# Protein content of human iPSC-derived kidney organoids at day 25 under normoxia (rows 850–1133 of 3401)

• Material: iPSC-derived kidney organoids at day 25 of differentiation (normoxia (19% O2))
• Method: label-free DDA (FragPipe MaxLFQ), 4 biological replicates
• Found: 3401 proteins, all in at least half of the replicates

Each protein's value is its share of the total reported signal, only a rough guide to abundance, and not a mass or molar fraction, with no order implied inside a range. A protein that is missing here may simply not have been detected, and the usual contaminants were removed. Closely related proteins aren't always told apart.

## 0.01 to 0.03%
• ACAT1, Acetyl-CoA acetyltransferase, mitochondrial [P24752]
• ACO1, Cytoplasmic aconitate hydratase [P21399]
• ACTR1B, Beta-centractin [P42025]
• ACY1, Aminoacylase-1 [Q03154]
• ADD1, Alpha-adducin [P35611]
• AEBP1, Adipocyte enhancer-binding protein 1 [Q8IUX7]
• AIMP1, Aminoacyl tRNA synthase complex-interacting multifunctional protein 1 [Q12904]
• AIMP2, Aminoacyl tRNA synthase complex-interacting multifunctional protein 2 [Q13155]
• AK1, Adenylate kinase isoenzyme 1 [P00568]
• ALDH4A1, Delta-1-pyrroline-5-carboxylate dehydrogenase, mitochondrial [P30038]
• ALDH6A1, Methylmalonate-semialdehyde/malonate-semialdehyde dehydrogenase [acylating], mitochondrial [Q02252]
• APEH, Acylamino-acid-releasing enzyme [P13798]
• APRT, Adenine phosphoribosyltransferase [P07741]
• ARCN1, Coatomer subunit delta [P48444]
• ARF4, ADP-ribosylation factor 4 [P18085]
• ARHGAP1, Rho GTPase-activating protein 1 [Q07960]
• ATP6V1B2, V-type proton ATPase subunit B, brain isoform [P21281]
• BAX, Apoptosis regulator BAX [Q07812]
• BCAS2, Pre-mRNA-splicing factor SPF27 [O75934]
• BGN, Biglycan [P21810]
• BUB3, Mitotic checkpoint protein BUB3 [O43684]
• CAPN1, Calpain-1 catalytic subunit [P07384]
• CARM1, Histone-arginine methyltransferase CARM1 [Q86X55]
• CCDC124, Coiled-coil domain-containing protein 124 [Q96CT7]
• CCS, Copper chaperone for superoxide dismutase [O14618]
• CD276, CD276 antigen [Q5ZPR3]
• CFDP1, Craniofacial development protein 1 [Q9UEE9]
• CHCHD3, MICOS complex subunit MIC19 [Q9NX63]
• CHD3, Chromodomain-helicase-DNA-binding protein 3 [Q12873]
• CHD4, Chromodomain-helicase-DNA-binding protein 4 [Q14839]
• CHMP4B, Charged multivesicular body protein 4b [Q9H444]
• CLIC5, Chloride intracellular channel protein 5 [Q9NZA1]
• COL14A1, Collagen alpha-1(XIV) chain [Q05707]
• COL3A1, Collagen alpha-1(III) chain [P02461]
• COL4A1, Collagen alpha-1(IV) chain [P02462]
• COL5A2, Collagen alpha-2(V) chain [P05997]
• COPA, Coatomer subunit alpha [P53621]
• COPB2, Coatomer subunit beta' [P35606]
• COPS4, COP9 signalosome complex subunit 4 [Q9BT78]
• COPZ1, Coatomer subunit zeta-1 [P61923]
• CORO1B, Coronin-1B [Q9BR76]
• CORO1C, Coronin-1C [Q9ULV4]
• COX5B, Cytochrome c oxidase subunit 5B, mitochondrial [P10606]
• COX7A2, Cytochrome c oxidase subunit 7A2, mitochondrial [P14406]
• CPNE1, Copine-1 [Q99829]
• CPPED1, Serine/threonine-protein phosphatase CPPED1 [Q9BRF8]
• CSNK2B, Casein kinase II subunit beta [P67870]
• CTNNB1, Catenin beta-1 [P35222]
• CTNND1, Catenin delta-1 [O60716]
• CYRIB, CYFIP-related Rac1 interactor B [Q9NUQ9]
• DCAF7, DDB1- and CUL4-associated factor 7 [P61962]
• DCTN1, Dynactin subunit 1 [Q14203]
• DDX3X, ATP-dependent RNA helicase DDX3X [O00571]
• DENR, Density-regulated protein [O43583]
• DES, Desmin [P17661]
• DLD, Dihydrolipoyl dehydrogenase, mitochondrial [P09622]
• DNAJC9, DnaJ homolog subfamily C member 9 [Q8WXX5]
• DNPEP, Aspartyl aminopeptidase [Q9ULA0]
• DNPH1, 5-hydroxymethyl-dUMP N-hydrolase [O43598]
• DPPA4, Developmental pluripotency-associated protein 4 [Q7L190]
• DR1, Protein Dr1 [Q01658]
• DUT, Deoxyuridine 5'-triphosphate nucleotidohydrolase, mitochondrial [P33316]
• EBP, 3-beta-hydroxysteroid-Delta(8),Delta(7)-isomerase [Q15125]
• EIF2B3, Translation initiation factor eIF2B subunit gamma [Q9NR50]
• EIF2S3, Eukaryotic translation initiation factor 2 subunit 3 [P41091]
• EIF3A, Eukaryotic translation initiation factor 3 subunit A [Q14152]
• EIF3B, Eukaryotic translation initiation factor 3 subunit B [P55884]
• EIF3G, Eukaryotic translation initiation factor 3 subunit G [O75821]
• EIF3I, Eukaryotic translation initiation factor 3 subunit I [Q13347]
• EIF4B, Eukaryotic translation initiation factor 4B [P23588]
• EIF4G1, Eukaryotic translation initiation factor 4 gamma 1 [Q04637]
• EIF5, Eukaryotic translation initiation factor 5 [P55010]
• EIF6, Eukaryotic translation initiation factor 6 [P56537]
• EML4, Echinoderm microtubule-associated protein-like 4 [Q9HC35]
• ENSA, Alpha-endosulfine [O43768]
• EPB41L2, Band 4.1-like protein 2 [O43491]
• EPRS1, Bifunctional glutamate/proline--tRNA ligase [P07814]
• FAHD1, Oxaloacetate tautomerase FAHD1, mitochondrial [Q6P587]
• FAM162A, Protein FAM162A [Q96A26]
• FAM3C, Protein FAM3C [Q92520]
• FAM50A, Protein FAM50A [Q14320]
• FEN1, Flap endonuclease 1 [P39748]
• FLNC, Filamin-C [Q14315]
• FUBP3, Far upstream element-binding protein 3 [Q96I24]
• G3BP2, Ras GTPase-activating protein-binding protein 2 [Q9UN86]
• GALK1, Galactokinase [P51570]
• GAS2, Growth arrest-specific protein 2 [O43903]
• GATAD2B, Transcriptional repressor p66-beta [Q8WXI9]
• GCSH, Glycine cleavage system H protein, mitochondrial [P23434]
• GLB1, Beta-galactosidase [P16278]
• GLRX5, Glutaredoxin-related protein 5, mitochondrial [Q86SX6]
• GMFB, Glia maturation factor beta [P60983]
• GNG12, Guanine nucleotide-binding protein G(I)/G(S)/G(O) subunit gamma-12 [Q9UBI6]
• GOT1, Aspartate aminotransferase, cytoplasmic [P17174]
• GSS, Glutathione synthetase [P48637]
• GSTK1, Glutathione S-transferase kappa 1 [Q9Y2Q3]
• GSTM1, Glutathione S-transferase Mu 1 [P09488]
• HADH, Hydroxyacyl-coenzyme A dehydrogenase, mitochondrial [Q16836]
• HADHA, Trifunctional enzyme subunit alpha, mitochondrial [P40939]
• HAPLN1, Hyaluronan and proteoglycan link protein 1 [P10915]
• HARS1, Histidine--tRNA ligase, cytoplasmic [P12081]
• HCFC1, Host cell factor 1 [P51610]
• HDAC1, Histone deacetylase 1 [Q13547]
• HEBP1, Heme-binding protein 1 [Q9NRV9]
• HINT2, Adenosine 5'-monophosphoramidase HINT2 [Q9BX68]
• HMGN5, High mobility group nucleosome-binding domain-containing protein 5 [P82970]
• HSDL2, Hydroxysteroid dehydrogenase-like protein 2 [Q6YN16]
• HSPH1, Heat shock protein 105 kDa [Q92598]
• ILK, Scaffold protein ILK [Q13418]
• IMPDH2, Inosine-5'-monophosphate dehydrogenase 2 [P12268]
• IRF2BP2, Interferon regulatory factor 2-binding protein 2 [Q7Z5L9]
• JPT1, Jupiter microtubule associated homolog 1 [Q9UK76]
• KARS1, Lysine--tRNA ligase [Q15046]
• LAMA5, Laminin subunit alpha-5 [O15230]
• LANCL1, Glutathione S-transferase LANCL1 [O43813]
• LAP3, Cytosol aminopeptidase [P28838]
• LGMN, Legumain [Q99538]
• LMAN2, Vesicular integral-membrane protein VIP36 [Q12907]
• LRBA, Lipopolysaccharide-responsive and beige-like anchor protein [P50851]
• LRP1, Prolow-density lipoprotein receptor-related protein 1 [Q07954]
• LRPPRC, Leucine-rich PPR motif-containing protein, mitochondrial [P42704]
• LSM6, U6 snRNA-associated Sm-like protein LSm6 [P62312]
• LTA4H, Leukotriene A-4 hydrolase [P09960]
• LUC7L2, Putative RNA-binding protein Luc7-like 2 [Q9Y383]
• LYPLA1, Acyl-protein thioesterase 1 [O75608]
• LYPLA2, Acyl-protein thioesterase 2 [O95372]
• LZIC, Protein LZIC [Q8WZA0]
• MAN2A2, Alpha-mannosidase 2x [P49641]
• MAT2B, Methionine adenosyltransferase 2 subunit beta [Q9NZL9]
• MCM2, DNA replication licensing factor MCM2 [P49736]
• MCM3, DNA replication licensing factor MCM3 [P25205]
• MCM7, DNA replication licensing factor MCM7 [P33993]
• MDK, Midkine [P21741]
• METAP1, Methionine aminopeptidase 1 [P53582]
• MLEC, Malectin [Q14165]
• MPST, 3-mercaptopyruvate sulfurtransferase [P25325]
• MSH2, DNA mismatch repair protein Msh2 [P43246]
• MSI2, RNA-binding protein Musashi homolog 2 [Q96DH6]
• MT1H, Metallothionein-1H [P80294]
• MTDH, Protein LYRIC [Q86UE4]
• MYDGF, Myeloid-derived growth factor [Q969H8]
• MYG1, MYG1 exonuclease [Q9HB07]
• MYL1, Myosin light chain 1/3, skeletal muscle isoform [P05976]
• MYL11, Myosin regulatory light chain 11 [Q96A32]
• MYL9, Myosin regulatory light polypeptide 9 [P24844]
• MYO6, Unconventional myosin-VI [Q9UM54]
• NAXD, ATP-dependent (S)-NAD(P)H-hydrate dehydratase [Q8IW45]
• NDUFA4, Cytochrome c oxidase subunit NDUFA4 [O00483]
• NDUFA5, NADH dehydrogenase [ubiquinone] 1 alpha subcomplex subunit 5 [Q16718]
• NDUFAB1, Acyl carrier protein, mitochondrial [O14561]
• NDUFB1, NADH dehydrogenase [ubiquinone] 1 beta subcomplex subunit 1 [O75438]
• NDUFS3, NADH dehydrogenase [ubiquinone] iron-sulfur protein 3, mitochondrial [O75489]
• NDUFV2, NADH dehydrogenase [ubiquinone] flavoprotein 2, mitochondrial [P19404]
• NGFR, Tumor necrosis factor receptor superfamily member 16 [P08138]
• NIF3L1, NIF3-like protein 1 [Q9GZT8]
• NIT2, Omega-amidase NIT2 [Q9NQR4]
• NOSIP, Nitric oxide synthase-interacting protein [Q9Y314]
• NUDC, Nuclear migration protein nudC [Q9Y266]
• NUDT5, ADP-sugar pyrophosphatase [Q9UKK9]
• OXSR1, Serine/threonine-protein kinase OSR1 [O95747]
• PALM, Paralemmin-1 [O75781]
• PCBD1, Pterin-4-alpha-carbinolamine dehydratase [P61457]
• PDCD6, Programmed cell death protein 6 [O75340]
• PDHB, Pyruvate dehydrogenase E1 component subunit beta, mitochondrial [P11177]
• PDXK, Pyridoxal kinase [O00764]
• PELP1, Proline-, glutamic acid- and leucine-rich protein 1 [Q8IZL8]
• PFAS, Phosphoribosylformylglycinamidine synthase [O15067]
• PFDN4, Prefoldin subunit 4 [Q9NQP4]
• PFDN5, Prefoldin subunit 5 [Q99471]
• PFDN6, Prefoldin subunit 6 [O15212]
• PFKM, ATP-dependent 6-phosphofructokinase, muscle type [P08237]
• PGM1, Phosphoglucomutase-1 [P36871]
• PHB2, Prohibitin-2 [Q99623]
• PICALM, Phosphatidylinositol-binding clathrin assembly protein [Q13492]
• PIN1, Peptidyl-prolyl cis-trans isomerase NIMA-interacting 1 [Q13526]
• PLOD1, Procollagen-lysine,2-oxoglutarate 5-dioxygenase 1 [Q02809]
• PLS3, Plastin-3 [P13797]
• PNN, Pinin [Q9H307]
• POLR2M, DNA-directed RNA polymerase II subunit GRINL1A, isoforms 4/5 [Q6EEV4]
• PON2, Serum paraoxonase/arylesterase 2 [Q15165]
• POSTN, Periostin [Q15063]
• PPA2, Inorganic pyrophosphatase 2, mitochondrial [Q9H2U2]
• PPID, Peptidyl-prolyl cis-trans isomerase D [Q08752]
• PPL, Periplakin [O60437]
• PPM1G, Protein phosphatase 1G [O15355]
• PPP1CA, Serine/threonine-protein phosphatase PP1-alpha catalytic subunit [P62136]
• PRKAR1A, cAMP-dependent protein kinase type I-alpha regulatory subunit [P10644]
• PRPF40A, Pre-mRNA-processing factor 40 homolog A [O75400]
• PRRX1, Paired mesoderm homeobox protein 1 [P54821]
• PSAT1, Phosphoserine aminotransferase [Q9Y617]
• PSIP1, PC4 and SFRS1-interacting protein [O75475]
• PSMB4, Proteasome subunit beta type-4 [P28070]
• PSMC2, 26S proteasome regulatory subunit 7 [P35998]
• PSMC4, 26S proteasome regulatory subunit 6B [P43686]
• PSMC5, 26S proteasome regulatory subunit 8 [P62195]
• PSMD12, 26S proteasome non-ATPase regulatory subunit 12 [O00232]
• PSMD3, 26S proteasome non-ATPase regulatory subunit 3 [O43242]
• PTK7, Inactive tyrosine-protein kinase 7 [Q13308]
• PXDN, Peroxidasin homolog [Q92626]
• PYGB, Glycogen phosphorylase, brain form [P11216]
• PYM1, Partner of Y14 and mago [Q9BRP8]
• RAB5C, Ras-related protein Rab-5C [P51148]
• RAE1, mRNA export factor RAE1 [P78406]
• RAP1B, Ras-related protein Rap-1b [P61224]
• RAVER2, Ribonucleoprotein PTB-binding 2 [Q9HCJ3]
• RBBP7, Histone-binding protein RBBP7 [Q16576]
• RBFOX2, RNA binding protein fox-1 homolog 2 [O43251]
• RBMS3, RNA-binding motif, single-stranded-interacting protein 3 [Q6XE24]
• RDX, Radixin [P35241]
• RO60, RNA-binding protein RO60 [P10155]
• RPA1, Replication protein A 70 kDa DNA-binding subunit [P27694]
• RPA2, Replication protein A 32 kDa subunit [P15927]
• RPL21, Large ribosomal subunit protein eL21 [P46778]
• RPL32, Large ribosomal subunit protein eL32 [P62910]
• RPL37A, Large ribosomal subunit protein eL43 [P61513]
• RPN2, Dolichyl-diphosphooligosaccharide--protein glycosyltransferase subunit 2 [P04844]
• RPS23, Small ribosomal subunit protein uS12 [P62266]
• SARS1, Serine--tRNA ligase, cytoplasmic [P49591]
• SCAF4, SR-related and CTD-associated factor 4 [O95104]
• SEC23A, Protein transport protein Sec23A [Q15436]
• SEC61G, Protein transport protein Sec61 subunit gamma [P60059]
• SF3A2, Splicing factor 3A subunit 2 [Q15428]
• SGSH, N-sulphoglucosamine sulphohydrolase [P51688]
• SH3GL1, Endophilin-A2 [Q99961]
• SHMT2, Serine hydroxymethyltransferase, mitochondrial [P34897]
• SLIRP, SRA stem-loop-interacting RNA-binding protein, mitochondrial [Q9GZT3]
• SMARCA4, SWI/SNF-related matrix-associated actin-dependent regulator of chromatin subfamily A member 4 [P51532]
• SMARCC1, SWI/SNF complex subunit SMARCC1 [Q92922]
• SMARCC2, SWI/SNF complex subunit SMARCC2 [Q8TAQ2]
• SMARCE1, SWI/SNF-related matrix-associated actin-dependent regulator of chromatin subfamily E member 1 [Q969G3]
• SMNDC1, Survival of motor neuron-related-splicing factor 30 [O75940]
• SMS, Spermine synthase [P52788]
• SNAP23, Synaptosomal-associated protein 23 [O00161]
• SNCA, Alpha-synuclein [P37840]
• SND1, Staphylococcal nuclease domain-containing protein 1 [Q7KZF4]
• SNRPB2, U2 small nuclear ribonucleoprotein B'' [P08579]
• SNTB1, Beta-1-syntrophin [Q13884]
• SRRM1, Serine/arginine repetitive matrix protein 1 [Q8IYB3]
• SRSF11, Serine/arginine-rich splicing factor 11 [Q05519]
• STRAP, Serine-threonine kinase receptor-associated protein [Q9Y3F4]
• STX7, Syntaxin-7 [O15400]
• SUCLG2, Succinate--CoA ligase [GDP-forming] subunit beta, mitochondrial [Q96I99]
• SUGT1, Protein SGT1 homolog [Q9Y2Z0]
• SUPT6H, Transcription elongation factor SPT6 [Q7KZ85]
• SYNPO, Synaptopodin [Q8N3V7]
• TAF15, TATA-binding protein-associated factor 2N [Q92804]
• TBCB, Tubulin-folding cofactor B [Q99426]
• TCERG1, Transcription elongation regulator 1 [O14776]
• THUMPD1, THUMP domain-containing protein 1 [Q9NXG2]
• THY1, Thy-1 membrane glycoprotein [P04216]
• TIMM8A, Mitochondrial import inner membrane translocase subunit Tim8 A [O60220]
• TKFC, Triokinase/FMN cyclase [Q3LXA3]
• TMED10, Transmembrane emp24 domain-containing protein 10 [P49755]
• TMED9, Transmembrane emp24 domain-containing protein 9 [Q9BVK6]
• TNPO1, Transportin-1 [Q92973]
• TOR1AIP1, Torsin-1A-interacting protein 1 [Q5JTV8]
• TPM2, Tropomyosin beta chain [P07951]
• TPPP3, Tubulin polymerization-promoting protein family member 3 [Q9BW30]
• TRMT112, Multifunctional methyltransferase subunit TRM112-like protein [Q9UI30]
• TUBA1C, Tubulin alpha-1C chain [Q9BQE3]
• TUBB4A, Tubulin beta-4A chain [P04350]
• TXN2, Thioredoxin, mitochondrial [Q99757]
• TXNDC12, Thioredoxin domain-containing protein 12 [O95881]
• TXNRD1, Thioredoxin reductase 1, cytoplasmic [Q16881]
• UBAP2L, Ubiquitin-associated protein 2-like [Q14157]
• UBE2K, Ubiquitin-conjugating enzyme E2 K [P61086]
• UBE2M, NEDD8-conjugating enzyme Ubc12 [P61081]
• UBTF, Nucleolar transcription factor 1 [P17480]
• UQCR10, Cytochrome b-c1 complex subunit 9 [Q9UDW1]
• UQCRC2, Cytochrome b-c1 complex subunit 2, mitochondrial [P22695]
• UQCRH, Cytochrome b-c1 complex subunit 6, mitochondrial [P07919]
• USP14, Ubiquitin carboxyl-terminal hydrolase 14 [P54578]
• VARS1, Valine--tRNA ligase [P26640]
• VBP1, Prefoldin subunit 3 [P61758]
• VDAC3, Non-selective voltage-gated ion channel VDAC3 [Q9Y277]
• WDR26, WD repeat-containing protein 26 [Q9H7D7]
• WDR5, WD repeat-containing protein 5 [P61964]
• XPNPEP1, Xaa-Pro aminopeptidase 1 [Q9NQW7]
• YAP1, Transcriptional coactivator YAP1 [P46937]
• YTHDF2, YTH domain-containing family protein 2 [Q9Y5A9]
• ZNF428, Zinc finger protein 428 [Q96B54]
• ZNF638, Zinc finger protein 638 [Q14966]
• ZRANB2, Zinc finger Ran-binding domain-containing protein 2 [O95218]
• ZYX, Zyxin [Q15942]